# EIF3L – Eukaryotic translation initiation factor 3 subunit L in Canis lupus

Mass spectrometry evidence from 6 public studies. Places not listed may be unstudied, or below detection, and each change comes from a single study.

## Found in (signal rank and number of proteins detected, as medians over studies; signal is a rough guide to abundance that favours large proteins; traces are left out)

  MDCK cells (Canis lupus familiaris with Influenza A virus) — #260 of 1300 (1 study)
  SI-6 cells (Canis lupus familiaris with Influenza A virus) — #320 of 1300 (1 study)
  endothelial colony-forming cells — #1400 of 7200 (1 study)
  mammary tumor — #1000 of 2000 (1 study)

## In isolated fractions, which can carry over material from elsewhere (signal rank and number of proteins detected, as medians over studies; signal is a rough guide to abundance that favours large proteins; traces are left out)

  dog uterine stromal cells, extracellular vesicles — #650 of 2200 (1 study)
  jejunum, mucus — #810 of 3500 (1 study)
  ileum, mucus — #890 of 3100 (1 study)
  duodenum, mucus — #950 of 3300 (1 study)
  distal colon, mucus — #1000 of 3600 (1 study)

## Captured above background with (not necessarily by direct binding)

  Pals1-APEX2-EGFP with H2O2 (0 min) vs no-peroxide control — streptavidin pull-downs of APEX2 proximity-labelled proteins from MDCK-II cells — 17x (n=3)